## Proteins in exosomes secreted by control LAPC4 human prostate cancer cells (1 to 201 of 5629)

Exosomes are small extracellular vesicles that carry proteins and nucleic acids between cells. They were collected from LAPC4 prostate adenocarcinoma cells grown in heavy SILAC medium (labelled lysine and arginine), which served as the control line. The study compared this line with LAPC4 cells overexpressing FUT8, the enzyme that adds core alpha-1,6-fucose to N-glycans and is linked to aggressive, castration-resistant prostate cancer.

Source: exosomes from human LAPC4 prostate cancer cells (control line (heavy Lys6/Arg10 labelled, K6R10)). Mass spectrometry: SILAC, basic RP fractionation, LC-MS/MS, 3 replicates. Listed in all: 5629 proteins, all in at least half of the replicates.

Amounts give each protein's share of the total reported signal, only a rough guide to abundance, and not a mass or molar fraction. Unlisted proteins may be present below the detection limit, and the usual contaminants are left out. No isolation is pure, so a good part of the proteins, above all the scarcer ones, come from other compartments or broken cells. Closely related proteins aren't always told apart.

1. ACTG1 [P63261]; 3.4%, annotated in: cytoplasm and cytoskeleton
2. H4C1 [P62805]; 3.2%, annotated in: nucleus and chromosome
3. MFGE8 [Q08431]; 3%, annotated in: membrane and secreted
4. FN1 [P02751]; 2.8%, annotated in: secreted and extracellular space
5. H2BC21/H2BC3/H2BC17/… [Q16778]; 2.2%, annotated in: nucleus and chromosome
6. EDIL3 [O43854]; 1.8%, annotated in: secreted
7. H3C1 [P68431]; 1.7%, annotated in: nucleus and chromosome
8. CLTC [Q00610]; 1.3%, annotated in: cytoplasmic vesicle membrane and membrane
9. PDCD6IP [Q8WUM4]; 1.3%, annotated in: cytoplasm and cytosol
10. CD81 [P60033]; 1.1%, annotated in: cell membrane and basolateral cell membrane
11. HSPA8 [P11142]; 1.1%, annotated in: cytoplasm and melanosome
12. HSPG2 [P98160]; 1%, annotated in: secreted and extracellular space
13. PTGFRN [Q9P2B2]; 1%, annotated in: endoplasmic reticulum and Golgi
14. HSPA1B/HSPA1A [P0DMV9]; 0.95%, annotated in: cytoplasm and cytoskeleton
15. TUBA1B [P68363]; 0.94%, annotated in: cytoplasm and cytoskeleton
16. H2AC20/H2AC18/H2AC14/… [Q16777]; 0.94%, annotated in: nucleus and chromosome
17. EEF1A1/EEF1A1P5 [P68104]; 0.91%, annotated in: cytoplasm and nucleus
18. TUBB4B [P68371]; 0.83%, annotated in: cytoplasm and cytoskeleton
19. SDCBP [O00560]; 0.81%, annotated in: cell junction and focal adhesion
20. HSPD1 [P10809]; 0.73%, annotated in: mitochondrion
21. ATP1A1 [P05023]; 0.72%, annotated in: cell membrane and basolateral cell membrane
22. GCN1 [Q92616]; 0.65%, annotated in: cytoplasm
23. HSP90AB1 [P08238]; 0.51%, annotated in: cytoplasm and melanosome
24. ENO1 [P06733]; 0.48%, annotated in: cytoplasm and cell membrane
25. MSN [P26038]; 0.48%, annotated in: cell membrane and cytoplasm
26. PABPC1 [P11940]; 0.43%, annotated in: cytoplasm and stress granule
27. GAPDH [P04406]; 0.43%, annotated in: cytoplasm and cytosol
28. YWHAE [P62258]; 0.42%, annotated in: nucleus and cytoplasm
29. ANXA1 [P04083]; 0.41%, annotated in: nucleus and cytoplasm
30. EEF2 [P13639]; 0.4%, annotated in: cytoplasm and nucleus
31. MYH9 [P35579]; 0.4%, annotated in: cytoplasm and cytoskeleton
32. ANXA2/ANXA2P2 [P07355]; 0.39%, annotated in: secreted and extracellular space
33. HSP90B1 [P14625]; 0.38%, annotated in: endoplasmic reticulum and sarcoplasmic reticulum lumen
34. H1-2 [P16403]; 0.37%, annotated in: nucleus and chromosome
35. PKM [P14618]; 0.35%, annotated in: cytoplasm and nucleus
36. GNB1 [P62873]; 0.34%
37. SLC3A2 [P08195]; 0.34%, annotated in: apical cell membrane and cell membrane
38. CFL1 [P23528]; 0.34%, annotated in: nucleus and cytoplasm
39. TNC [P24821]; 0.33%, annotated in: secreted and extracellular space
40. GNAI2 [P04899]; 0.32%, annotated in: cytoplasm and cytoskeleton
41. ATP5F1A [P25705]; 0.32%, annotated in: mitochondrion and cell membrane
42. FASN [P49327]; 0.31%, annotated in: cytoplasm and melanosome
43. HSPA9 [P38646]; 0.3%, annotated in: mitochondrion and nucleus
44. PRKDC [P78527]; 0.29%, annotated in: nucleus and nucleolus
45. PCBP2 [Q15366]; 0.29%, annotated in: nucleus and cytoplasm
46. YWHAZ [P63104]; 0.29%, annotated in: cytoplasm and melanosome
47. ATP5F1B [P06576]; 0.27%, annotated in: mitochondrion
48. PLS3 [P13797]; 0.26%, annotated in: cytoplasm
49. COL18A1 [P39060]; 0.25%, annotated in: secreted and extracellular space
50. BASP1 [P80723]; 0.25%, annotated in: cell membrane and cell projection
51. ANXA6 [P08133]; 0.25%, annotated in: cytoplasm and melanosome
52. HSPA5 [P11021]; 0.24%, annotated in: endoplasmic reticulum and melanosome
53. LDHB [P07195]; 0.24%, annotated in: cytoplasm and mitochondrion
54. RPS27A/UBB/UBC [P62979]; 0.24%, annotated in: cytoplasm and nucleus
55. ABCC10 [Q5T3U5]; 0.24%, annotated in: cell membrane and basolateral cell membrane
56. ITGB1 [P05556]; 0.23%, annotated in: cell membrane and cell projection
57. PHB2 [Q99623]; 0.23%, annotated in: mitochondrion and cytoplasm
58. PRDX4 [Q13162]; 0.23%, annotated in: cytoplasm and endoplasmic reticulum
59. GANAB [Q14697]; 0.21%, annotated in: endoplasmic reticulum and Golgi
60. EPB41L2 [O43491]; 0.21%, annotated in: cytoplasm and cytoskeleton
61. HSP90AA1 [P07900]; 0.2%, annotated in: nucleus and cytoplasm
62. CD9 [P21926]; 0.2%, annotated in: cell membrane and membrane
63. GNAS [P63092]; 0.2%, annotated in: cell membrane
64. PGK1 [P00558]; 0.2%, annotated in: cytoplasm and cytosol
65. SLIT2 [O94813]; 0.2%, annotated in: secreted
66. VDAC1 [P21796]; 0.2%, annotated in: mitochondrion and cell membrane
67. CLIC1 [O00299]; 0.2%, annotated in: nucleus and cytoplasm
68. LGALS3BP [Q08380]; 0.2%, annotated in: secreted and extracellular space
69. COL12A1 [Q99715]; 0.2%, annotated in: secreted and extracellular space
70. PHB1 [P35232]; 0.19%, annotated in: mitochondrion and nucleus
71. BSG [P35613]; 0.19%, annotated in: melanosome and cell membrane
72. SLC25A6 [P12236]; 0.19%, annotated in: mitochondrion and membrane
73. CALM3/CALM2/CALM1 [P0DP25]; 0.19%, annotated in: cytoplasm and cytoskeleton
74. ANXA11 [P50995]; 0.19%, annotated in: cytoplasm and melanosome
75. GNB4 [Q9HAV0]; 0.18%
76. LRPPRC [P42704]; 0.18%, annotated in: mitochondrion and nucleus
77. STIP1 [P31948]; 0.18%, annotated in: cytoplasm and nucleus
78. LDHA [P00338]; 0.18%, annotated in: cytoplasm
79. UBA1 [P22314]; 0.18%, annotated in: cytoplasm and mitochondrion
80. PRDX1 [Q06830]; 0.18%, annotated in: cytoplasm and melanosome
81. AHNAK [Q09666]; 0.18%, annotated in: nucleus
82. ALDOA [P04075]; 0.17%, annotated in: cytoplasm and myofibril
83. EZR [P15311]; 0.17%, annotated in: apical cell membrane and cell projection
84. GSTP1 [P09211]; 0.17%, annotated in: cytoplasm and mitochondrion
85. MARCKS [P29966]; 0.17%, annotated in: cell membrane and cytoplasm
86. P4HB [P07237]; 0.16%, annotated in: endoplasmic reticulum and melanosome
87. DYNC1H1 [Q14204]; 0.16%, annotated in: cytoplasm and cytoskeleton
88. PPIA [P62937]; 0.16%, annotated in: cytoplasm and secreted
89. GNA11 [P29992]; 0.16%, annotated in: cell membrane and cytoplasm
90. VCP [P55072]; 0.16%, annotated in: cytoplasm and cytosol
91. TSG101 [Q99816]; 0.16%, annotated in: cytoplasm and early endosome membrane
92. CKB [P12277]; 0.15%, annotated in: cytoplasm and cytosol
93. MYO1D [O94832]; 0.15%, annotated in: cytoplasm and perikaryon
94. CNP [P09543]; 0.15%, annotated in: membrane and melanosome
95. TLN1 [Q9Y490]; 0.15%, annotated in: cell projection and ruffle membrane
96. PDIA3 [P30101]; 0.15%, annotated in: endoplasmic reticulum and melanosome
97. CCT2 [P78371]; 0.15%, annotated in: cytoplasm
98. C1QBP [Q07021]; 0.15%, annotated in: mitochondrion and nucleus
99. SLC1A5 [Q15758]; 0.14%, annotated in: cell membrane and melanosome
100. CSE1L [P55060]; 0.14%, annotated in: cytoplasm and nucleus
101. KPNB1 [Q14974]; 0.14%, annotated in: cytoplasm and nucleus
102. PDCD6 [O75340]; 0.14%, annotated in: endoplasmic reticulum and cytoplasmic vesicle
103. EPHA2 [P29317]; 0.14%, annotated in: cell membrane and cell projection
104. RAP1B/RAP1BL [P61224]; 0.14%, annotated in: cell membrane and cytoplasm
105. SHMT2 [P34897]; 0.14%, annotated in: mitochondrion and cytoplasm
106. RHOA [P61586]; 0.14%, annotated in: cell membrane and cytoplasm
107. MOV10 [Q9HCE1]; 0.14%, annotated in: cytoplasm and p-body
108. IMMT [Q16891]; 0.14%, annotated in: mitochondrion
109. TUBB [P07437]; 0.14%, annotated in: cytoplasm and cytoskeleton
110. FSCN1 [Q16658]; 0.13%, annotated in: cytoplasm and cytosol
111. EIF4A1 [P60842]; 0.13%, annotated in: cytoplasm and perinuclear region
112. VDAC2 [P45880]; 0.13%, annotated in: mitochondrion and membrane
113. TPI1 [P60174]; 0.13%, annotated in: cytoplasm
114. SH3GL1 [Q99961]; 0.13%, annotated in: cytoplasm and early endosome membrane
115. NME1 [P15531]; 0.13%, annotated in: cytoplasm and nucleus
116. DIP2B [Q9P265]; 0.13%, annotated in: cell projection and dendrite
117. XRCC6 [P12956]; 0.13%, annotated in: nucleus and chromosome
118. HSPA6/HSPA7 [P17066]; 0.13%
119. EEF1G [P26641]; 0.13%
120. CTNNA1 [P35221]; 0.13%, annotated in: cytoplasm and cytoskeleton
121. IQGAP1 [P46940]; 0.13%, annotated in: cell membrane and nucleus
122. COL5A1 [P20908]; 0.13%, annotated in: secreted and extracellular space
123. TRAP1 [Q12931]; 0.13%, annotated in: mitochondrion
124. YWHAQ [P27348]; 0.13%, annotated in: cytoplasm
125. RPN1 [P04843]; 0.13%, annotated in: endoplasmic reticulum and melanosome
126. RAB1A [P62820]; 0.13%, annotated in: Golgi and endoplasmic reticulum
127. SLC16A1 [P53985]; 0.12%, annotated in: cell membrane and basolateral cell membrane
128. GNB2 [P62879]; 0.12%, annotated in: cytoplasm and perinuclear region
129. TAGLN2 [P37802]; 0.12%
130. CCN1 [O00622]; 0.12%, annotated in: secreted
131. CS [O75390]; 0.12%, annotated in: mitochondrion
132. PRSS23 [O95084]; 0.12%, annotated in: secreted
133. CANX [P27824]; 0.12%, annotated in: endoplasmic reticulum and mitochondrion
134. TUFM [P49411]; 0.12%, annotated in: mitochondrion
135. CKAP4 [Q07065]; 0.11%, annotated in: endoplasmic reticulum and cell membrane
136. PABPC4 [Q13310]; 0.11%, annotated in: cytoplasm
137. RAC1 [P63000]; 0.11%, annotated in: cell membrane and melanosome
138. CD59 [P13987]; 0.11%, annotated in: cell membrane and secreted
139. ARRDC1 [Q8N5I2]; 0.11%, annotated in: cell membrane
140. ARHGDIA [P52565]; 0.11%, annotated in: cytoplasm
141. RPS3A [P61247]; 0.11%, annotated in: cytoplasm and nucleus
142. CD151 [P48509]; 0.11%, annotated in: cell membrane
143. IGF2BP1 [Q9NZI8]; 0.11%, annotated in: nucleus and cytoplasm
144. VCL [P18206]; 0.11%, annotated in: cell membrane and cell junction
145. PHGDH [O43175]; 0.11%
146. ATP1B3 [P54709]; 0.1%, annotated in: apical cell membrane and basolateral cell membrane
147. CTNND1 [O60716]; 0.1%, annotated in: cell junction and adherens junction
148. UCHL1 [P09936]; 0.1%, annotated in: cytoplasm and endoplasmic reticulum
149. EPB41L3 [Q9Y2J2]; 0.1%, annotated in: cytoplasm and cytoskeleton
150. TXN [P10599]; 0.1%, annotated in: nucleus and cytoplasm
151. FLNA [P21333]; 0.1%, annotated in: cytoplasm and cell cortex
152. ADAM10 [O14672]; 0.1%, annotated in: cell membrane and Golgi
153. CCT4 [P50991]; 0.1%, annotated in: cytoplasm and melanosome
154. AHCY [P23526]; 0.1%, annotated in: cytoplasm and melanosome
155. RPS8 [P62241]; 0.1%, annotated in: cytoplasm and membrane
156. MDH2 [P40926]; 0.1%, annotated in: mitochondrion
157. IARS2 [Q9NSE4]; 0.1%, annotated in: mitochondrion
158. CPNE3 [O75131]; 0.1%, annotated in: nucleus and cytoplasm
159. ACTN4 [O43707]; 0.097%, annotated in: nucleus and cytoplasm
160. GNA13 [Q14344]; 0.097%, annotated in: cell membrane and melanosome
161. IGSF8 [Q969P0]; 0.096%, annotated in: cell membrane
162. ITGAV [P06756]; 0.095%, annotated in: cell membrane and cell junction
163. ARF1/ARF3 [P84077]; 0.095%, annotated in: Golgi and synapse
164. PLXNB2 [O15031]; 0.093%, annotated in: cell membrane
165. RPL15 [P61313]; 0.093%, annotated in: cytoplasm
166. CEP55 [Q53EZ4]; 0.093%, annotated in: cytoplasm and cytoskeleton
167. CALR [P27797]; 0.093%, annotated in: endoplasmic reticulum and cytoplasm
168. RRAS2 [P62070]; 0.093%, annotated in: cell membrane and Golgi
169. RPS9 [P46781]; 0.093%, annotated in: cytoplasm and nucleus
170. PARP1 [P09874]; 0.091%, annotated in: chromosome and nucleus
171. RPS2 [P15880]; 0.091%, annotated in: cytoplasm and nucleus
172. SERPINH1 [P50454]; 0.091%, annotated in: endoplasmic reticulum
173. PDIA4 [P13667]; 0.09%, annotated in: endoplasmic reticulum and melanosome
174. VPS28 [Q9UK41]; 0.09%, annotated in: cell membrane and late endosome membrane
175. ALDH18A1 [P54886]; 0.09%, annotated in: mitochondrion
176. CD2AP [Q9Y5K6]; 0.089%, annotated in: cytoplasm and cytoskeleton
177. RPL3 [P39023]; 0.088%, annotated in: nucleus and nucleolus
178. MTHFD1 [P11586]; 0.087%, annotated in: cytoplasm
179. LLGL1 [Q15334]; 0.086%, annotated in: early endosome membrane and Golgi
180. CCT7 [Q99832]; 0.085%, annotated in: cytoplasm
181. NTN1 [O95631]; 0.085%, annotated in: secreted and cytoplasm
182. RAN [P62826]; 0.085%, annotated in: nucleus and cytoplasm
183. HNRNPU [Q00839]; 0.085%, annotated in: nucleus and chromosome
184. NNT [Q13423]; 0.085%, annotated in: mitochondrion
185. RACK1 [P63244]; 0.083%, annotated in: cell membrane and cytoplasm
186. DPYSL5 [Q9BPU6]; 0.083%, annotated in: cytoplasm
187. PPP2R1A [P30153]; 0.083%, annotated in: cytoplasm and nucleus
188. CAD [P27708]; 0.082%, annotated in: cytoplasm and nucleus
189. RPL18 [Q07020]; 0.082%, annotated in: cytoplasm and cytosol
190. ANXA5 [P08758]; 0.082%
191. ADAMTS1 [Q9UHI8]; 0.082%, annotated in: secreted and extracellular space
192. RPS3 [P23396]; 0.081%, annotated in: cytoplasm and nucleus
193. ATP2B4 [P23634]; 0.081%, annotated in: cell membrane and cell projection
194. RPN2 [P04844]; 0.081%, annotated in: endoplasmic reticulum
195. NID2 [Q14112]; 0.081%, annotated in: secreted and extracellular space
196. TCP1 [P17987]; 0.081%, annotated in: cytoplasm and cytosol
197. CD63 [P08962]; 0.08%, annotated in: cell membrane and lysosome
198. HADHA [P40939]; 0.08%, annotated in: mitochondrion
199. ACOT9 [Q9Y305]; 0.08%, annotated in: mitochondrion
200. TARS1 [P26639]; 0.08%, annotated in: cytoplasm
201. KIF5B [P33176]; 0.079%, annotated in: cytoplasm and cytoskeleton

Near the top are well-known vesicle markers, including the tetraspanin CD81, ALIX (PDCD6IP), syntenin-1 (SDCBP) and the phosphatidylserine-binding proteins lactadherin (MFGE8) and EDIL3. Core histones also rank highly, and extracellular matrix proteins such as fibronectin, perlecan (HSPG2) and tenascin appear. Vesicle preparations commonly co-isolate histones and matrix material, so not every protein here is necessarily packaged inside exosomes.